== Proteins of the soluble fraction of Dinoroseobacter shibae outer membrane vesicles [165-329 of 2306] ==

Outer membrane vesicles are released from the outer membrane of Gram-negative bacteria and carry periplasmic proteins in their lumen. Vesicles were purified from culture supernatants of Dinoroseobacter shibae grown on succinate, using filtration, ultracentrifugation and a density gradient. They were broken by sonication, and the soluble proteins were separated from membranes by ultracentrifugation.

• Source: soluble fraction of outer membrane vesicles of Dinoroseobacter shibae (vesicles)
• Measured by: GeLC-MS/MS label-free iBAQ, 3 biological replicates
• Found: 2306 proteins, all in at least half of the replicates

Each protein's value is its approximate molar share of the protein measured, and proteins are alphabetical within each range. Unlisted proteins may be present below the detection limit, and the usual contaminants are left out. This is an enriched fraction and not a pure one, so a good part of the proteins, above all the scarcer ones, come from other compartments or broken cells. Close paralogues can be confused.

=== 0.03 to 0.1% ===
Adenine phosphoribosyltransferase (apt); Argininosuccinate synthase (argG); 3-phosphoshikimate 1-carboxyvinyltransferase (aroA); ATP synthase subunit b 3 (atpF3); ATP synthase gamma chain (atpG); ATP synthase subunit delta (atpH); Cytochrome c-type biogenesis protein CcmE (ccmE); ATP-dependent Clp protease ATP-binding subunit ClpX (clpX); putative thiol-disulfide oxidoreductase D[Dinoroseobacter shibae DFL-12 DSM 16493] (Dshi_0030); outer membrane lipoprotein carrier protein[Dinoroseobacter shibae DFL-12 DSM 16493] (Dshi_0058).
DNA translocase[Dinoroseobacter shibae DFL-12 DSM 16493] (Dshi_0059); DUF2125 domain-containing protein (Dshi_0065); carboxyl-terminal protease[Dinoroseobacter shibae DFL-12 DSM 16493] (Dshi_0091); TRAP dicarboxylate transporter- DctP subunit[Dinoroseobacter shibae DFL-12 DSM 16493] (Dshi_0116); VacJ family lipoprotein[Dinoroseobacter shibae DFL-12 DSM 16493] (Dshi_0140); penicillin-binding protein[Dinoroseobacter shibae DFL-12 DSM 16493] (Dshi_0142); lytic murein transglycosylase[Dinoroseobacter shibae DFL-12 DSM 16493] (Dshi_0164); 30S ribosomal protein S10[Dinoroseobacter shibae DFL-12 DSM 16493] (Dshi_0275); 30S ribosomal protein S8[Dinoroseobacter shibae DFL-12 DSM 16493] (Dshi_0299); metallo-beta-lactamase family protein[Dinoroseobacter shibae DFL-12 DSM 16493] (Dshi_0338).
peptidase M16 protein[Dinoroseobacter shibae DFL-12 DSM 16493] (Dshi_0361); peptidase M16 protein[Dinoroseobacter shibae DFL-12 DSM 16493] (Dshi_0362); high-affinity branched-chain amino acid[Dinoroseobacter shibae DFL-12 DSM 16493] (Dshi_0380); DUF3108 domain-containing protein (Dshi_0468); sulphur oxidation protein SoxZ[Dinoroseobacter shibae DFL-12 DSM 16493] (Dshi_0470); Uncharacterized protein (Dshi_0472); quinoprotein glucose dehydrogenase[Dinoroseobacter shibae DFL-12 DSM 16493] (Dshi_0476); ribose/xylose/arabinose/galactoside ABC-type[Dinoroseobacter shibae DFL-12 DSM 16493] (Dshi_0517); ribose/xylose/arabinose/galactoside ABC-type[Dinoroseobacter shibae DFL-12 DSM 16493] (Dshi_0531); hemin transport protein hmuS[Dinoroseobacter shibae DFL-12 DSM 16493] (Dshi_0574).
band 7 protein[Dinoroseobacter shibae DFL-12 DSM 16493] (Dshi_0613); Uncharacterized protein (Dshi_0618); oxidoreductase molybdopterin binding[Dinoroseobacter shibae DFL-12 DSM 16493] (Dshi_0623); ABC peptide transporter[Dinoroseobacter shibae DFL-12 DSM 16493] (Dshi_0655); coproporphyrinogen 3 oxidase[Dinoroseobacter shibae DFL-12 DSM 16493] (Dshi_0674); glycine hydroxymethyltransferase[Dinoroseobacter shibae DFL-12 DSM 16493] (Dshi_0821); AMP-dependent synthetase and ligase[Dinoroseobacter shibae DFL-12 DSM 16493] (Dshi_0825); phosphomethylpyrimidine kinase[Dinoroseobacter shibae DFL-12 DSM 16493] (Dshi_0915); GTP-binding protein YchF[Dinoroseobacter shibae DFL-12 DSM 16493] (Dshi_0954); TRAP transporter solute receptor[Dinoroseobacter shibae DFL-12 DSM 16493] (Dshi_0993).
enoyl-(acyl-carrier-protein) reductase[Dinoroseobacter shibae DFL-12 DSM 16493] (Dshi_1008); TRAP dicarboxylate transporter- DctP subunit[Dinoroseobacter shibae DFL-12 DSM 16493] (Dshi_1043); spermidine/putrescine-binding periplasmic[Dinoroseobacter shibae DFL-12 DSM 16493] (Dshi_1052); aldehyde dehydrogenase[Dinoroseobacter shibae DFL-12 DSM 16493] (Dshi_1095); peptide methionine sulfoxide reductase[Dinoroseobacter shibae DFL-12 DSM 16493] (Dshi_1099); biopolymer transport TolR[Dinoroseobacter shibae DFL-12 DSM 16493] (Dshi_1109); 3-oxoacid CoA-transferase, A subunit[Dinoroseobacter shibae DFL-12 DSM 16493] (Dshi_1136); SurA domain protein[Dinoroseobacter shibae DFL-12 DSM 16493] (Dshi_1187); AMP-dependent synthetase and ligase[Dinoroseobacter shibae DFL-12 DSM 16493] (Dshi_1217); NAD(P) transhydrogenase, alpha subunit[Dinoroseobacter shibae DFL-12 DSM 16493] (Dshi_1233).
periplasmic binding protein/LacI transcriptional[Dinoroseobacter shibae DFL-12 DSM 16493] (Dshi_1274); protein of unknown function DUF395 YeeE/YedE[Dinoroseobacter shibae DFL-12 DSM 16493] (Dshi_1287); short-chain dehydrogenase/reductase SDR[Dinoroseobacter shibae DFL-12 DSM 16493] (Dshi_1339); extracellular solute-binding protein family 1[Dinoroseobacter shibae DFL-12 DSM 16493] (Dshi_1353); extracellular solute-binding protein family 1[Dinoroseobacter shibae DFL-12 DSM 16493] (Dshi_1413); TonB-dependent receptor[Dinoroseobacter shibae DFL-12 DSM 16493] (Dshi_1449); ribosomal protein L21[Dinoroseobacter shibae DFL-12 DSM 16493] (Dshi_1460); TRAP dicarboxylate transporter- DctP subunit[Dinoroseobacter shibae DFL-12 DSM 16493] (Dshi_1480); putative membrane-associated zinc[Dinoroseobacter shibae DFL-12 DSM 16493] (Dshi_1498); cell cycle transcriptional regulator ctrA[Dinoroseobacter shibae DFL-12 DSM 16493] (Dshi_1508).
phospho-2-dehydro-3-deoxyheptonate aldolase[Dinoroseobacter shibae DFL-12 DSM 16493] (Dshi_1526); putative extracellular solute-binding protein[Dinoroseobacter shibae DFL-12 DSM 16493] (Dshi_1545); Lipoprotein (Dshi_1571); 30S ribosomal protein S9[Dinoroseobacter shibae DFL-12 DSM 16493] (Dshi_1601); single stranded DNA-binding protein[Dinoroseobacter shibae DFL-12 DSM 16493] (Dshi_1606); inosine-5-monophosphate dehydrogenase[Dinoroseobacter shibae DFL-12 DSM 16493] (Dshi_1646); Outer membrane protein assembly factor BamE domain-containing protein (Dshi_1716); arginyl-tRNA synthetase[Dinoroseobacter shibae DFL-12 DSM 16493] (Dshi_1728); NADH dependent enoyl-[acyl-carrier-protein][Dinoroseobacter shibae DFL-12 DSM 16493] (Dshi_1790); putative soluble aldose sugar dehydrogenase[Dinoroseobacter shibae DFL-12 DSM 16493] (Dshi_1872).
ATP-dependent transcriptional regulator (Dshi_1881); putative basic membrane protein[Dinoroseobacter shibae DFL-12 DSM 16493] (Dshi_1948); phosphodiesterase/nucleotide pyrophosphatase[Dinoroseobacter shibae DFL-12 DSM 16493] (Dshi_1960); Tat pathway signal sequence domain protein (Dshi_2022); aspartokinase[Dinoroseobacter shibae DFL-12 DSM 16493] (Dshi_2061); valyl-tRNA synthetase[Dinoroseobacter shibae DFL-12 DSM 16493] (Dshi_2087); putative Protein-L-isoaspartate[Dinoroseobacter shibae DFL-12 DSM 16493] (Dshi_2099); fructose-bisphosphate aldolase[Dinoroseobacter shibae DFL-12 DSM 16493] (Dshi_2156); hypothetical protein[Dinoroseobacter shibae DFL-12 DSM 16493] (Dshi_2179); putative 3-oxoacyl-[acyl-carrier-protein][Dinoroseobacter shibae DFL-12 DSM 16493] (Dshi_2182).
2,3-cyclic-nucleotide 2-phosphodiesterase[Dinoroseobacter shibae DFL-12 DSM 16493] (Dshi_2189); extracellular solute-binding protein[Dinoroseobacter shibae DFL-12 DSM 16493] (Dshi_2222); 3,4-dihydroxy-2-butanone 4-phosphate synthase[Dinoroseobacter shibae DFL-12 DSM 16493] (Dshi_2251); Uncharacterized protein (Dshi_2259); TadE-like domain-containing protein (Dshi_2268); homoserine dehydrogenase[Dinoroseobacter shibae DFL-12 DSM 16493] (Dshi_2273); Uncharacterized protein (Dshi_2290); putative cysteine synthase A[Dinoroseobacter shibae DFL-12 DSM 16493] (Dshi_2314); putative periplasmic binding protein[Dinoroseobacter shibae DFL-12 DSM 16493] (Dshi_2325); aminotransferase[Dinoroseobacter shibae DFL-12 DSM 16493] (Dshi_2393).
Peptidoglycan binding-like domain-containing protein (Dshi_2405); cell division protein[Dinoroseobacter shibae DFL-12 DSM 16493] (Dshi_2416); putative periplasmic binding abc transporter[Dinoroseobacter shibae DFL-12 DSM 16493] (Dshi_2434); Uncharacterized protein (Dshi_2441); putative extracellular solute-binding protein[Dinoroseobacter shibae DFL-12 DSM 16493] (Dshi_2595); Uncharacterized protein (Dshi_2634); thioredoxin reductase[Dinoroseobacter shibae DFL-12 DSM 16493] (Dshi_2654); cytochrome-c peroxidase[Dinoroseobacter shibae DFL-12 DSM 16493] (Dshi_2655); putative carbon monoxide dehydrogenase[Dinoroseobacter shibae DFL-12 DSM 16493] (Dshi_2658); putative pseudoazurin precursor[Dinoroseobacter shibae DFL-12 DSM 16493] (Dshi_2687).
porphobilinogen deaminase[Dinoroseobacter shibae DFL-12 DSM 16493] (Dshi_2704); phosphoribosylamine--glycine ligase[Dinoroseobacter shibae DFL-12 DSM 16493] (Dshi_2728); protein hflC[Dinoroseobacter shibae DFL-12 DSM 16493] (Dshi_2735); SCP domain-containing protein (Dshi_2772); Toxic anion resistance protein (Dshi_2792); putative sulfur oxidation protein[Dinoroseobacter shibae DFL-12 DSM 16493] (Dshi_2806); ribose-phosphate pyrophosphokinase[Dinoroseobacter shibae DFL-12 DSM 16493] (Dshi_2931); Biopolymer transporter ExbB (Dshi_2941); DUF2125 domain-containing protein (Dshi_2943); putative molydopterin binding oxidoreductase[Dinoroseobacter shibae DFL-12 DSM 16493] (Dshi_2981).
ABC transporter related[Dinoroseobacter shibae DFL-12 DSM 16493] (Dshi_3011); protein of unknown function DUF214[Dinoroseobacter shibae DFL-12 DSM 16493] (Dshi_3055); MJ0042 family finger-like protein[Dinoroseobacter shibae DFL-12 DSM 16493] (Dshi_3057); Uncharacterized protein (Dshi_3077); Thiol:disulfide interchange protein DsbD N-terminal domain-containing protein (Dshi_3082); Uncharacterized protein conserved in bacteria (Dshi_3123); aspartate-semialdehyde dehydrogenase[Dinoroseobacter shibae DFL-12 DSM 16493] (Dshi_3240); flagellar basal body-associated protein FliL[Dinoroseobacter shibae DFL-12 DSM 16493] (Dshi_3255); DNA-binding protein HU[Dinoroseobacter shibae DFL-12 DSM 16493] (Dshi_3288); Invasion associated locus B family protein (Dshi_3314).
protein of unknown function DUF1217[Dinoroseobacter shibae DFL-12 DSM 16493] (Dshi_3358); tetratricopeptide[Dinoroseobacter shibae DFL-12 DSM 16493] (Dshi_3385); ErfK/YbiS/YcfS/YnhG family protein[Dinoroseobacter shibae DFL-12 DSM 16493] (Dshi_3406); cytochrome c-type biogenesis protein CycH[Dinoroseobacter shibae DFL-12 DSM 16493] (Dshi_3408); adenosylhomocysteinase[Dinoroseobacter shibae DFL-12 DSM 16493] (Dshi_3426); photosynthetic apparatus regulatory protein[Dinoroseobacter shibae DFL-12 DSM 16493] (Dshi_3430); peptide methionine sulfoxide reductase[Dinoroseobacter shibae DFL-12 DSM 16493] (Dshi_3468); ErfK/YbiS/YcfS/YnhG family protein[Dinoroseobacter shibae DFL-12 DSM 16493] (Dshi_3494); photosynthetic reaction center cytochrome c[Dinoroseobacter shibae DFL-12 DSM 16493] (Dshi_3525); UTP-glucose-1-phosphate uridylyltransferase[Dinoroseobacter shibae DFL-12 DSM 16493] (Dshi_3577).
ubiquinone dependent NADH dehydrogenase[Dinoroseobacter shibae DFL-12 DSM 16493] (Dshi_3590); ErfK/YbiS/YcfS/YnhG family protein[Dinoroseobacter shibae DFL-12 DSM 16493] (Dshi_3607); TRAP transporter - DctP subunit[Dinoroseobacter shibae DFL-12 DSM 16493] (Dshi_3711); extracellular solute-binding protein family 5[Dinoroseobacter shibae DFL-12 DSM 16493] (Dshi_3792); Lipoprotein (Dshi_3859); Polysaccharide pyruvyl transferase domain-containing protein (Dshi_3863); hemolysin-type calcium-binding repeat protein[Dinoroseobacter shibae DFL-12 DSM 16493] (Dshi_3871); beta-lactamase domain protein[Dinoroseobacter shibae DFL-12 DSM 16493] (Dshi_4154); MltA-interacting MipA family protein[Dinoroseobacter shibae DFL-12 DSM 16493] (Dshi_4161); Uroporphyrinogen decarboxylase (hemE).
Catalase-peroxidase (katG); Malate dehydrogenase (mdh); Periplasmic nitrate reductase (napA); Phosphoenolpyruvate carboxykinase (ATP) (pckA); Polyribonucleotide nucleotidyltransferase (pnp); Pseudouridine-5'-phosphate glycosidase (psuG); Phosphoribosylaminoimidazole-succinocarboxamide synthase (purC); Bifunctional purine biosynthesis protein PurH (purH); Large ribosomal subunit protein uL1 (rplA); Large ribosomal subunit protein uL3 (rplC).
Large ribosomal subunit protein uL5 (rplE); Large ribosomal subunit protein uL14 (rplN); Large ribosomal subunit protein uL15 (rplO); Large ribosomal subunit protein uL16 (rplP); DNA-directed RNA polymerase subunit beta (rpoB); DNA-directed RNA polymerase subunit beta' (rpoC); Small ribosomal subunit protein uS2 (rpsB); Small ribosomal subunit protein uS3 (rpsC); Small ribosomal subunit protein uS4 (rpsD); Small ribosomal subunit protein uS5 (rpsE).
Small ribosomal subunit protein uS7 (rpsG); Small ribosomal subunit protein uS12 (rpsL); Small ribosomal subunit protein uS14 (rpsN); Tyrosine--tRNA ligase (tyrS); Membrane protein insertase YidC (yidC).